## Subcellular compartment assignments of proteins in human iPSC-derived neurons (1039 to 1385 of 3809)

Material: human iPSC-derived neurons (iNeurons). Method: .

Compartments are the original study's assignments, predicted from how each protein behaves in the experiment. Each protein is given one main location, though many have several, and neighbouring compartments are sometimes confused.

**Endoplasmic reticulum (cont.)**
gene,note
ERGIC1,
ERLEC1,
ERLIN1,
ERLIN2,
ERMP1,
ERO1A,
ERP29,
ERP44,
ESYT1,
EXT1,
EXT2,
EYA3,UniProt's location: cytoplasm and nucleus
FAAH,UniProt's location: endomembrane system and cytoplasm
FADS1,
FADS2,
FAF2,
FAM91A1,UniProt's location: Golgi and cytoplasmic vesicle
FBXO27,
FBXO45,UniProt's location: secreted and postsynaptic cell membrane
FDFT1,
FGFR1OP2,UniProt's location: cytoplasm
FKBP10,
FKBP2,
FKBP8,UniProt's location: mitochondrion
FKBP9,
FNDC3A,UniProt's location: Golgi
FRMD5,
FRYL,
FSTL5,UniProt's location: secreted
GATAD1,UniProt's location: nucleus
GBA2,
GDE1,UniProt's location: cell membrane and cytoplasmic vesicle membrane
GDPD1,
GET3,
GFRA1,UniProt's location: cell membrane and Golgi
GGCX,
GOLGA1,UniProt's location: Golgi and cytoplasmic vesicle
GOLT1B,UniProt's location: Golgi
GPAT4,
GPR89A,UniProt's location: Golgi
GRAMD4,
GRPEL2,UniProt's location: mitochondrion
GUCY1B1,UniProt's location: cytoplasm
HACD2,
HACD3,
HECTD4,
HELZ,UniProt's location: nucleus
HGSNAT,UniProt's location: lysosome
HMGCR,
HSD17B11,
HSD17B12,
HSD17B7,
HSP90B1,
HSPA13,
HSPA5,
HTRA1,UniProt's location: cell membrane and secreted
HYOU1,
ICMT,
IDE,UniProt's location: cytoplasm and cytosol
IKBIP,
ILK,UniProt's location: cell junction and focal adhesion
ILVBL,
INPP5F,
IRF2BP2,UniProt's location: cytoplasm and nucleus
JAGN1,
JPH1,
KBTBD2,
KCNJ6,
KDSR,
KLHL7,UniProt's location: nucleus and cytoplasm
KTI12,
KTN1,
LAMA5,UniProt's location: secreted and extracellular space
LAMC1,UniProt's location: secreted and extracellular space
LARS1,UniProt's location: cytoplasm
LBR,
LDAH,
LEMD2,UniProt's location: nucleus and cytoplasm
LGALS3BP,UniProt's location: secreted and extracellular space
LIPE,UniProt's location: cell membrane and membrane
LMF1,
LMF2,
LPCAT1,
LPCAT2,
LPCAT3,
LPCAT4,
LPGAT1,
LRCH3,UniProt's location: cytoplasm
LRCH4,UniProt's location: cell membrane
LRPAP1,
LRRC59,
LSM1,UniProt's location: cytoplasm and p-body
LSS,
MACO1,
MANBAL,
MANF,
MAP4K5,UniProt's location: cytoplasm
MARCHF6,
MBOAT2,
MBOAT7,
MESD,
MFSD10,UniProt's location: nucleus and cell membrane
MFSD9,
MIA3,
MINPP1,
MIOS,UniProt's location: lysosome
MLEC,
MOGS,
MOSPD2,
MOSPD3,
MSMO1,
MTCL3,
MTDH,
MTMR14,UniProt's location: cytoplasm
MXRA7,
MYDGF,
NAT14,
NBAS,
NCLN,
NENF,
NFXL1,
NIPA1,UniProt's location: cell membrane and early endosome
NOMO1,
NSDHL,
NTPCR,
ODR4,
ORMDL1,
OSBPL5,
OSBPL8,
OSTC,
OTULINL,
P4HA1,
P4HTM,
PCDH11X,UniProt's location: cell membrane
PCDHA12,UniProt's location: cell membrane
PCDHGC4,UniProt's location: cell membrane
PDE1B,UniProt's location: cytoplasm and cytosol
PDIA3,
PDIA4,
PDIA5,
PDIA6,
PDZD8,
PGAP1,
PGRMC1,
PGS1,UniProt's location: mitochondrion
PHOX2B,UniProt's location: nucleus
PIGK,
PIGO,
PIGQ,
PIGS,
PIGT,
PIGU,
PITPNM3,UniProt's location: endomembrane system
PLOD3,
PLPP6,
POFUT1,
POFUT2,
POGLUT1,
POGLUT2,
POMK,
POMT1,
POMT2,
POR,
PORCN,
PPIB,
PPM1L,
PPP1R3F,
PPP2R2B,UniProt's location: cytoplasm and cytoskeleton
PRDX4,
PREB,
PRXL2A,UniProt's location: cytoplasm and secreted
PTDSS1,
PTDSS2,
PTGIS,
PTPN1,
PTPN2,
PTPN5,
PTRH2,UniProt's location: mitochondrion
PXDN,
RAB18,
RAB22A,UniProt's location: endosome membrane and cell membrane
RAB24,UniProt's location: cytoplasm and cytosol
RAB27B,
RAB39B,UniProt's location: cell membrane and cytoplasmic vesicle membrane
RAB3C,UniProt's location: cell membrane
RABL3,
RANBP9,UniProt's location: cytoplasm and nucleus
RBFOX1,UniProt's location: nucleus and cytoplasm
RCC2,UniProt's location: nucleus and nucleolus
RCN1,
RCN2,
RDH11,
REEP2,
REEP5,
REEP6,
RER1,UniProt's location: Golgi
RERE,UniProt's location: nucleus
RETREG1,
RETREG2,
RETREG3,
RETSAT,
RFT1,
RHEB,
RIC8B,UniProt's location: cytoplasm and cell cortex
RINT1,
RNF170,
RNF214,
RNF5,
RPN1,
RPS6KC1,UniProt's location: cytoplasm and membrane
RRBP1,
RTN1,
RTN2,
RTN3,
RTN4,
RUSF1,
SACM1L,
SARAF,
SC5D,
SCAP,
SCD,
SCFD1,
SCFD2,
SCG2,UniProt's location: secreted
SDF2,UniProt's location: secreted
SDF2L1,
SEC11C,
SEC22B,
SEC61A1,
SEC61B,
SEC61G,
SEC62,
SEC63,
SEL1L,
SELENOF,
SELENOT,
SERPINE2,UniProt's location: secreted and extracellular space
SERPINH1,
SERPINI1,UniProt's location: secreted and cytoplasmic vesicle
SGPL1,
SIKE1,UniProt's location: cytoplasm
SLAIN1,
SLC27A1,UniProt's location: cell membrane and endomembrane system
SLC27A2,
SLC27A4,
SLC33A1,
SLC39A7,
SLC41A3,UniProt's location: mitochondrion
SLC66A2,
SLITRK5,
SMAD2,UniProt's location: cytoplasm and nucleus
SMC4,UniProt's location: nucleus and cytoplasm
SMIM13,
SND1,UniProt's location: cytoplasm and nucleus
SNX13,UniProt's location: early endosome membrane
SNX15,UniProt's location: cytoplasm and membrane
SOAT1,
SPCS2,
SPCS3,
SPOCK1,UniProt's location: secreted and extracellular space
SPTLC1,
SPTLC2,
SQLE,
SREBF2,
SRP19,UniProt's location: cytoplasm and nucleus
SRP54,
SRP68,
SRPRA,
SRPRB,
SRSF9,UniProt's location: nucleus
SSR1,
SSR4,
STIM1,
STRN,UniProt's location: cytoplasm and membrane
STT3A,
STT3B,
STX18,
STXBP6,UniProt's location: cytoplasm and membrane
SUCO,
SUMF2,
SYVN1,
TACC2,
TBC1D20,
TECR,
TEX2,
TEX264,
THEM6,UniProt's location: secreted
TLK1,UniProt's location: nucleus
TLN1,UniProt's location: cell projection and ruffle membrane
TM7SF2,
TMCC1,
TMCC2,
TMCC3,
TMCO1,
TMED3,
TMED5,
TMEM109,
TMEM128,
TMEM131,
TMEM167A,UniProt's location: Golgi
TMEM230,
TMEM245,
TMEM268,UniProt's location: cell membrane
TMEM33,
TMEM41A,
TMEM43,
TMEM59L,UniProt's location: Golgi
TMEM68,
TMEM97,
TMUB2,
TMX1,
TMX3,
TNR,UniProt's location: secreted and extracellular space
TOR1A,
TOR1AIP2,
TOR1B,
TRAM1,
TRIM33,UniProt's location: nucleus
TRIM4,UniProt's location: cytoplasm
TSTD1,UniProt's location: cytoplasm and perinuclear region
TTC13,
TTC33,
TUSC3,
TXNDC12,
TXNDC5,
TYW1,
UBAC2,
UBE2J1,
UBE2L6,
UBXN4,
UFL1,
UFSP2,
UGGT1,
UNC13A,
USE1,
USP20,
USP3,UniProt's location: nucleus and cytoplasm
VAPA,
VAPB,
VARS1,
VEZT,
VKORC1L1,
VMP1,
WFS1,
YIF1A,
YIPF1,UniProt's location: Golgi and late endosome membrane
YIPF5,